# Urine metabolites of healthy women eating a habitual omnivorous diet (rows 1–356 of 712)

Early-morning urine was collected after a 10-hour fast from healthy omnivorous women of European and African American ancestry while they still ate their usual animal-based diet. This was the baseline of a short intervention in which they then switched for four days to a vegetarian diet that excluded meat, fish, poultry, eggs and dairy. Urine carries the water-soluble end products of host metabolism together with compounds from food, gut microbes and medicines.

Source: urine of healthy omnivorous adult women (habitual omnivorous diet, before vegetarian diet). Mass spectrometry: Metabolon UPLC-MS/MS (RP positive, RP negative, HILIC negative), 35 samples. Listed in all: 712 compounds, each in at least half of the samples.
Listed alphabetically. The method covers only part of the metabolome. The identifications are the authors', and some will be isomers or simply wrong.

1,2,3-Benzenetriol sulfate; 1,3,7-Trimethyluric acid; 1,3-Dimethyluric acid; 1,5-Anhydroglucitol; 1,6-Anhydroglucose; 1,7-Dimethyluric acid; 1-Carboxyethylisoleucine; 1-Carboxyethylleucine; 1-Carboxyethylphenylalanine; 1-Carboxyethyltyrosine; 1-Carboxyethylvaline; 1-Kestose; 1-Methyl-4-imidazoleacetic acid; 1-Methyl-5-imidazoleacetic acid; 1-Methyladenine; 1-Methyladenosine; 1-Methylguanine; 1-Methylguanosine; 1-Methylhistamine; 1-Methylhistidine; 1-Methylhypoxanthine; 1-Methylinosine; 1-Methylnicotinamide.
1-Methyluric acid; 1-Methylxanthine; 1-Pyrroline-5-carboxylic acid; 1-Ribosylimidazoleacetic acid (tentative); 11-Ketoetiocholanolone glucuronide; 11-Ketoetiocholanolone sulfate; 12-Dehydrocholic acid; 16alpha-Hydroxy-DHEA 3-sulfate; 17alpha-Hydroxypregnanolone glucuronide; 2'-O-Methylcytidine; 2'-O-Methyluridine; 2,3-Dihydroxy-2-methylbutyric acid; 2,3-Dihydroxy-5-methylthio-4-pentenoic acid (tentative); 2,3-Dihydroxybutyric acid; 2,3-Dihydroxyisovaleric acid; 2,3-Dihydroxypyridine; 2,3-Dimethylsuccinic acid; 2,4,6-Trihydroxybenzoic acid; 2,4-Dimethylphenol sulfate or 2,5-Dimethylphenol sulfate; 2,6-Dihydroxybenzoic acid; 2-Acetamidophenol sulfate; 2-Aminoadipic acid; 2-Aminooctanoic acid.
2-Aminophenol sulfate; 2-Butenoylglycine; 2-Ethylphenyl sulfate; 2-Furoylcarnitine; 2-Furoylglycine; 2-Hydroxy-3-methylvaleric acid; 2-Hydroxyacetaminophen sulfate (tentative); 2-Hydroxyadipic acid; 2-Hydroxybutyric acid or 2-Hydroxyisobutyric acid; 2-Hydroxyglutaric acid; 2-Hydroxyibuprofen; 2-Hydroxyisocaproic acid; 2-Hydroxyisovaleric acid; 2-Hydroxyoctanoic acid; 2-Hydroxyphenylacetic acid; 2-Isopropylmalic acid; 2-Keto-3-deoxygluconic acid; 2-Ketogluconic acid; 2-Methoxyresorcinol sulfate; 2-Methylbutyrylglycine; 2-Methylcitric acid; 2-Methylserine; 2-Oxindole-3-acetic acid.
2-Oxo-1-pyrrolidinepropionic acid; 2-Oxoadipic acid; 2-Oxoarginine (tentative); 2-Oxoglutaric acid; 2-Piperidinone; 2-Pyrrolidinone; 21-Hydroxypregnenolone disulfate; 3'-Sialyl-N-acetyllactosamine; 3'-Sialyllactose; 3,4-Dihydroxybutyric acid; 3,4-Dihydroxyphenylacetic acid; 3,4-Dihydroxyphenylacetic acid sulfate; 3,5-Dihydroxybenzoic acid; 3,7-Dimethyluric acid; 3-(3-Amino-3-carboxypropyl)uridine (tentative); 3-(3-Hydroxyphenyl)propionic acid; 3-(3-Hydroxyphenyl)propionic acid sulfate; 3-(Methylthio)acetaminophen sulfate (tentative); 3-(N-Acetylcystein-S-yl)acetaminophen; 3-Acetylphenol; 3-Acetylphenol sulfate; 3-Amino-2-piperidone; 3-Aminoisobutyric acid.
3-Ethylcatechol sulfate; 3-Hydroxy-2-ethylpropionic acid; 3-Hydroxy-3-methylglutaric acid; 3-Hydroxyadipic acid (tentative); 3-Hydroxyanthranilic acid; 3-Hydroxybutyric acid; 3-Hydroxybutyrylglycine; 3-Hydroxycinnamic acid; 3-Hydroxycinnamic acid sulfate; 3-Hydroxydodecanedioic acid (tentative); 3-Hydroxyhexanoic acid; 3-Hydroxyhippuric acid; 3-Hydroxyhippuric acid sulfate; 3-Hydroxyindolin-2-one; 3-Hydroxyindolin-2-one sulfate; 3-Hydroxyisobutyric acid; 3-Hydroxyisovaleric acid; 3-Hydroxyisovalerylcarnitine; 3-Hydroxykynurenine; 3-Hydroxyphenylacetic acid; 3-Hydroxyphenylacetic acid sulfate; 3-Hydroxyphenylacetylcarnitine; 3-Hydroxyphenylacetylglutamine.
3-Hydroxyproline; 3-Hydroxypropylmercapturic acid; 3-Hydroxypyridine sulfate; 3-Hydroxysebacic acid; 3-Hydroxystachydrine (tentative); 3-Hydroxysuberic acid; 3-Methoxycatechol sulfate; 3-Methoxytyramine; 3-Methoxytyramine sulfate; 3-Methoxytyrosine; 3-Methyl-2-oxobutanoic acid; 3-Methyl-2-oxopentanoic acid; 3-Methyladipic acid; 3-Methylcatechol sulfate; 3-Methylcrotonylglycine; 3-Methylcytidine; 3-Methylglutaconic acid; 3-Methylglutaric acid or 2-Methylglutaric acid; 3-Methylglutarylcarnitine; 3-Methylhistidine; 3-Methyluric acid (tentative); 3-Methylxanthine; 3-Phosphoglyceric acid.
3-S-Cysteinyl-2-methylpropanoic acid (tentative); 3-Ureidoisobutyric acid; 3-Ureidopropionic acid; 3alpha,21-Dihydroxy-5beta-pregnane-11,20-dione 21-glucuronide; 4'-Hydroxypropiophenone sulfate; 4-Acetamidobenzoic acid; 4-Acetamidobutanoic acid; 4-Acetylcatechol sulfate; 4-Acetylphenyl sulfate; 4-Allylphenol sulfate; 4-Ethylcatechol sulfate; 4-Ethylphenol glucuronide; 4-Ethylphenyl sulfate; 4-Guanidinobutanoic acid; 4-Hydroxybenzoic acid; 4-Hydroxycinnamic acid sulfate; 4-Hydroxycoumarin; 4-Hydroxyglutamic acid; 4-Hydroxyhippuric acid; 4-Hydroxymandelic acid; 4-Hydroxyphenylacetic acid; 4-Hydroxyphenylacetoylcarnitine; 4-Hydroxyphenylacetylglutamine.
4-Hydroxyphenyllactic acid; 4-Hydroxyphenylpyruvic acid; 4-Methoxyphenol sulfate; 4-Methyl-2-oxopentanoic acid; 4-Methylcatechol sulfate; 4-Methylguaiacol sulfate; 4-Methylhexanoylglutamine; 4-Methylhexanoylglycine; 4-Octenedioic acid; 4-Pyridoxic acid; 4-Ureidobutyric acid; 4-Vinylguaiacol sulfate; 4-Vinylphenol sulfate; 5'-Methylthioadenosine; 5,6-Dihydrouridine; 5-(Galactosylhydroxy)lysine; 5-Acetylamino-6-amino-3-methyluracil; 5-Acetylamino-6-formylamino-3-methyluracil; 5-Aminovaleric acid; 5-Aminovaleric acid betaine; 5-Hydroxyhexanoic acid; 5-Hydroxyindole sulfate; 5-Hydroxyindoleacetic acid.
5-Hydroxylysine; 5-Hydroxymethyl-2-furoic acid; 5-Hydroxymethyl-2-furoylcarnitine (tentative); 5-Methylthioribose; 5-Methyluridine; 5alpha-Androstane-3beta,17alpha-diol disulfate; 5alpha-Androstane-3beta,17beta-diol disulfate; 5alpha-Pregnane-3beta,20alpha-diol disulfate; 5alpha-Pregnane-diol disulfate; 6'-Sialyl-N-acetyllactosamine; 6'-Sialyllactose; 6-Bromotryptophan; 6-Hydroxyindole sulfate; 6-Oxopiperidine-2-carboxylic acid; 7,8-Dihydroneopterin; 7-Hydroxyindole sulfate; 7-Ketodeoxycholic acid; 7-Methylguanine; 7-Methyluric acid; 7-Methylxanthine; 8-Methoxykynurenic acid; Abscisic acid; Acesulfame.
Acetaminophen glucuronide; Acetaminophen sulfate; Acisoga; Adenine; Adenosine; Adipic acid; Alanine; Allantoic acid; Allantoin; Alliin; allo-Threonine; alpha-CEHC glucuronide (tentative); alpha-CEHC sulfate; alpha-Ketoglutaramate (tentative); Androstenediol disulfate; Androstenediol monosulfate; Androsterone glucuronide; Androsterone sulfate; Anserine; Anthranilic acid; Arabinose; Arabitol or Xylitol; Arabonic acid or Xylonic acid.
Arginine; Argininic acid (tentative); Argininosuccinic acid; Asparagine; Aspartic acid; Azelaic acid; Benzoic acid; Benzoylcarnitine (tentative); beta-Alanine; beta-Citrylglutamic acid; beta-Guanidinopropionic acid; Betaine; Betonicine; Biopterin; C-Glycosyltryptophan; Caffeic acid sulfate; Caffeine; cAMP; CAR 10:0; CAR 12:0; CAR 12:1; CAR 14:1 (tentative); CAR 2:0.
CAR 3:0; CAR 3:0;DC; CAR 4:0; CAR 4:0;DC; CAR 4:0;OH; CAR 5:0; CAR 5:0;DC; CAR 6:0; CAR 6:0;DC; CAR 6:0;OH; CAR 8:0; CAR 8:0;DC; CAR 9:0;DiC; Carboxyethyl-GABA; Carboxyibuprofen; Carnitine; Carnosine; Catechol glucuronide; Catechol sulfate; cGMP; Cholic acid; Cholic acid glucuronide; Choline.
Cinnamoylglycine; cis-Aconitic acid; cis-Urocanic acid; Citraconic acid or Glutaconic acid; Citramalic acid; Citric acid; Citrulline; CMPF; Cortisol; Cortisol 21-glucuronide; Cortisone; Creatine; Creatinine; Cyclo(Gly-Pro); Cystathionine; Cysteine; Cysteine-glutathione disulfide; Cysteinylglycine; Cysteinylglycine disulfide (tentative); Cystine; Cytidine; Cytosine; Daidzein 7-O-glucuronide.
Daidzein sulfate; Dehydroascorbic acid; Dehydroepiandrosterone glucuronide; delta-CEHC; delta-CEHC glucuronide; Deoxyadenosine; Deoxycarnitine; Deoxyguanosine; DHEA sulfate; Dihydrobiopterin; Dihydrocaffeic acid sulfate; Dihydroferulic acid; Dihydroferulic acid sulfate; Dihydroorotic acid; Dihydrothymine; Dihydrouracil; Dimethyl sulfone; Dimethylarginine; Dimethylglycine; Dimethylmalonic acid; Dopamine; Dopamine 3-O-sulfate; Dopamine 4-sulfate.
Ectoine; Enterolactone; Epiandrosterone glucuronide; Epiandrosterone sulfate; Equol glucuronide; Erythritol; Erythronic acid (tentative); Ethyl glucuronide; Ethyl maltol sulfate; Ethylmalonic acid; Etiocholanolone glucuronide; Eugenol sulfate; FA 7:0; FA 7:1;DC (tentative); Ferulic acid; Ferulic acid 4-sulfate; Ferulylglycine; Formiminoglutamic acid; Fructose; Fucitol; Fucose; Fumaric acid; Furaneol sulfate.
Galactonic acid; Galactosylglycerol; gamma-Carboxyglutamic acid; gamma-CEHC; gamma-CEHC glucuronide (tentative); gamma-CEHC sulfate; gamma-Glutamyl-epsilon-lysine; gamma-Glutamylglutamine; gamma-Glutamylglycine; gamma-Glutamylhistidine; gamma-Glutamylisoleucine (tentative).

Besides core metabolites such as urea, creatinine, hippuric acid and amino acids, the detected compounds include many that reflect diet and lifestyle. Examples are caffeine breakdown products (paraxanthine, methylxanthines and methyluric acids), the sweeteners acesulfame, sucralose and saccharin, conjugates of acetaminophen and ibuprofen from over-the-counter drug use, and the meat-associated markers anserine and 3-methylhistidine. Numerous sulfated and glucuronidated phenols, such as p-cresol sulfate and 4-ethylphenyl sulfate, are products of gut-microbial metabolism.